Saccharomyces cerevisiae GLK1, Glucokinase-1 [P17709]

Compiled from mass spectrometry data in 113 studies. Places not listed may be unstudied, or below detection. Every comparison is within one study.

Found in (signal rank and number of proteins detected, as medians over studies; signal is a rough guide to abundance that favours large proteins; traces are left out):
- meiotic cells — #66 of 2600 (1 study)
- colonies — #70 of 2500 (1 study)
- cultured cells — #210 of 2800 (94 studies, middle half 140 to 350)
- yeast bread (Triticum aestivum with Saccharomyces cerevisiae) — #160 of 1400 (1 study)

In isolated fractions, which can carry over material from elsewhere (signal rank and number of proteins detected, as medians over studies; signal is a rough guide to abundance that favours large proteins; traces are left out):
- cultured cells, soluble fraction — #260 of 2200 (4 studies, 160 to 350)
- cultured cells, vacuoles — #230 of 1200 (3 studies, 180 to 240)
- cultured cells, cytosol — #420 of 2600 (1 study)
- cultured cells, mitochondria — #480 of 2800 (3 studies, 310 to 890)
- cultured cells, chromatin — #780 of 4300 (2 studies, 740 to 830)
- cultured cells, insoluble fraction — #700 of 3200 (2 studies, 640 to 760)

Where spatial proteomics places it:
- cytosol — yeast cells

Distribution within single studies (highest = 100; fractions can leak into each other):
- fractions of cultured cells: whole 100, crude membranes 10, ER membranes, Rtn1 immunoisolation 6, carbonate-washed membranes 4
- fractions of cultured cells: 100 kDa filter retentate 100, 50 kDa filter retentate 46, 30 kDa filter retentate 10
- fractions of cultured cells: cytosol 100, 3,000 g pellet 17, 1,000 g pellet 15, 12,000 g pellet 13, down to 78,000 g pellet 2

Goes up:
- Saccharomyces cerevisiae cells | stationary phase vs logarithmic phase, both in YPD medium | 3x (n=2)
- wild-type Saccharomyces cerevisiae cells grown in SCD medium | tunicamycin (4 h) vs untreated | 12x (n=4)
- wild-type Saccharomyces cerevisiae cells grown in SCD medium | tunicamycin (2 h) vs untreated | 2.3x (n=4)
- wild-type Saccharomyces cerevisiae cells grown in SCD medium | rpn4 deletion vs wild type, both untreated | 3.4x (n=4)
- wild-type Saccharomyces cerevisiae cells grown in SCD medium | tunicamycin (4 h) vs untreated, in rpn4 deletion cells | 3.7x (n=4)
- soluble fraction of Saccharomyces cerevisiae cultures | 37 °C for 30 min vs 25 °C | 2.4x (n=6)
- soluble fraction of Saccharomyces cerevisiae cultures | 42 °C for 30 min vs 25 °C | 1.5x (n=6)
- soluble fraction of Saccharomyces cerevisiae cultures | 37 °C for 30 min then recovery at 25 °C vs 25 °C | 2.2x (n=3)
- soluble fraction of Saccharomyces cerevisiae cultures | 42 °C for 30 min then recovery at 25 °C vs 25 °C | 1.6x (n=3)
- Saccharomyces cerevisiae cells in culture, treated with bortezomib | heat stress 37 °C for 30 min vs 25 °C, both with bortezomib | 4.3x (n=3)
- Saccharomyces cerevisiae cells in culture, treated with bortezomib | heat stress 42 °C for 30 min vs 25 °C, both with bortezomib | 2.2x (n=3)
- Saccharomyces cerevisiae cells grown in synthetic complete glucose medium | ups1Δ vs wild type | 2x (n=4)
- Saccharomyces cerevisiae cells | 42 °C for 60 min vs 25 °C, wild type | 2.9x (n=3)
- Saccharomyces cerevisiae cells | 37 °C for 60 min vs 25 °C, wild type | 4.4x (n=3)
- Saccharomyces cerevisiae cells | 37 °C for 60 min vs 25 °C, Hsf1-depleted Msn2/4-deleted cells | 3.1x (n=3)
- Saccharomyces cerevisiae anchor-away strain cells | 42 °C for 30 min vs 25 °C, control strain | 2.4x (n=3)
- Saccharomyces cerevisiae BY4741 yeast cells | spe1 deletion vs wild type, both under 6 h nitrogen starvation | 1.5x (n=4)
- Saccharomyces cerevisiae BY4741 cells grown in YPD | 41°C for 4 h vs 25°C, in wild-type | 3.7x (n=3)
- formaldehyde cross-linked total lysate (low-speed clarified) of Saccharomyces cerevisiae cells expressing Myc-tagged Tpk3 | heat stress (39 C) vs unstressed | 2.9x (n=3)
- high-speed sedimentation fractions of cross-linked lysate of Saccharomyces cerevisiae cells expressing Myc-tagged Tpk3 | heat stress (39 C) vs unstressed, supernatant fraction | 2.4x (n=3)
- Saccharomyces cerevisiae BY4741 cells | 2 h glycerol at 37°C vs glucose, wild type | 3.6x (n=4)
- clarified lysate of Saccharomyces cerevisiae BY4742 cells from log-phase culture | desiccated and rehydrated soluble fraction vs total lysate | 2.2x (n=3)
- whole-cell homogenate of Saccharomyces cerevisiae (strain SSY122) cells grown in SCD medium | 8 mM DTT (2 h) vs untreated | 4.6x (n=3)
- whole-cell homogenate of Saccharomyces cerevisiae (strain SSY122) cells grown in SCD medium | 2 ug/ml tunicamycin (3 h) vs untreated | 6.3x (n=3)
- Saccharomyces cerevisiae cells | ethanol vs glucose as carbon source, wild type | 8.2x (n=4)
- haploid Saccharomyces cerevisiae cells grown in SCD medium | prior heat shock vs no heat shock, 1 h glucose starvation with antimycin A | 1.9x (n=4)
- haploid Saccharomyces cerevisiae cells grown in SCD medium | prior heat shock vs no heat shock, 20 h glucose starvation with antimycin A | 2x (n=4)
- mitochondria isolated from Saccharomyces cerevisiae YPH499 cells | 37 °C vs 23 °C in wild type | 2.2x (n=4)

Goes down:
- Saccharomyces cerevisiae P1 strain colonies grown 4 days on GMA medium | whi2 deletion vs wild type | 1.6x (n=3)
- Saccharomyces cerevisiae P1 strain colonies grown 4 days on GMA medium | psr1 psr2 double deletion vs wild type | 1.6x (n=3)
- Saccharomyces cerevisiae chemostat cultures at dilution rate 0.2 per hour | nitrogen limitation (C/N 30) vs carbon limitation | 1.6x (n=2)
- Saccharomyces cerevisiae chemostat cultures at dilution rate 0.2 per hour | nitrogen limitation (C/N 50) vs carbon limitation | 1.6x (n=2)
- Saccharomyces cerevisiae bioethanol strain Ethanol Red grown in anaerobic glucose-limited chemostats | 12 °C vs 30 °C | 2.1x (n=3)
- Saccharomyces cerevisiae cells | Hsf1 depletion with Msn2/Msn4 deletion vs wild type, at 25 °C | 4.1x (n=3)
- Saccharomyces cerevisiae cells | Hsf1 depletion with Msn2/Msn4 deletion vs wild type, at 37 °C for 60 min | 2.2x (n=3)
- Saccharomyces cerevisiae cells | Hsf1 depletion with Msn2/Msn4 deletion vs wild type, at 42 °C for 60 min | 9x (n=3)
- Saccharomyces cerevisiae anchor-away strain cells | Hsf1 depletion with Msn2/Msn4 deletion vs control strain, at 25 °C | 9.3x (n=3); this study has 2 more such comparisons
- sucrose gradient fractions of formaldehyde-crosslinked cytoplasmic extracts from Saccharomyces cerevisiae BY4741 cells | 10 mM 3-AT (15 min) vs untreated, monosome fraction | 1.6x (n=4)
- Saccharomyces cerevisiae cells | 2 h recovery vs YPE growth, wild type | 2x (n=3)
- Saccharomyces cerevisiae BY4741 cells grown in YPD | tif51A-3 eIF5A mutant vs wild-type, both at 25°C | 1.7x (n=3)
- Saccharomyces cerevisiae W303-derived yeast cells | pho81 deletion vs wild type, both under phosphate starvation | 1.7x (n=3)
- Saccharomyces cerevisiae W303-derived yeast cells | atg13 pho81 double deletion vs wild type, both under phosphate starvation | 1.7x (n=3)

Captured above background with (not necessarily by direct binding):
- anti-HA pull-downs from Saccharomyces cerevisiae cell lysates | HA-PUB1 mutant N pull-down vs background control pull-down | 2.2x (n=5)

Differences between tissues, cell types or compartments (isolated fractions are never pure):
- high-speed sedimentation fractions of cross-linked lysate of Saccharomyces cerevisiae cells expressing Myc-tagged Tpk3 | pellet vs supernatant fraction, unstressed | 14x lower (n=3)
- Saccharomyces cerevisiae cells expressing Elo3 bait grown in SCD complete medium | Elo3-isolated ER membranes vs whole cell lysate | 7.7x lower (n=3)
- Saccharomyces cerevisiae cells expressing Rtn1 bait grown in SCD complete medium | Rtn1-isolated ER membranes vs whole cell lysate | 6.8x lower (n=3)

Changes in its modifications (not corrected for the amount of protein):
- S2 phosphorylation (P17709): Saccharomyces cerevisiae cells grown in SD medium | 8 days of starvation vs exponential growth, both untreated | quantified only in day 8 untreated (n=3)
- S2 phosphorylation (P17709): Saccharomyces cerevisiae wild-type cells grown in synthetic dextrose complete medium | nitrogen starvation vs exponential growth, wild type | 2.1x lower (n=6)
- S2 phosphorylation (P17709): Saccharomyces cerevisiae BY4741 cells | starvation vs exponential growth | 9.8x higher (n=2)